Title: L-threonine aldolase (PP_0321) in Pseudomonas putida

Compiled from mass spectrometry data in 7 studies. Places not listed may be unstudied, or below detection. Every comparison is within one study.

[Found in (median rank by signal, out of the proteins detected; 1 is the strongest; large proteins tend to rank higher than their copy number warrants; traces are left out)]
cultured cells: rank 880 of 1800 (7 studies, 780 to 1100)

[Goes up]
acetate vs glucose as carbon source, in Pseudomonas putida KT2440 wild-type strain cultures: 3× (n=3)
2 g/L isoprenol vs glucose, in Pseudomonas putida KT2440 wild-type cells carrying plasmid pTE518: 1.7× (n=2)

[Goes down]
acetate-evolved clone vs parental strain, both grown in 100 mM acetate, in genome-reduced Pseudomonas putida KT2440 SEM1.4 cells grown on acetate minimal medium: 3.8× (n=4)
gacA E197K and fabB L77P double mutant vs parental strain, both grown in 100 mM acetate, in genome-reduced Pseudomonas putida KT2440 SEM1.4 cells grown on acetate minimal medium: 2× (n=4)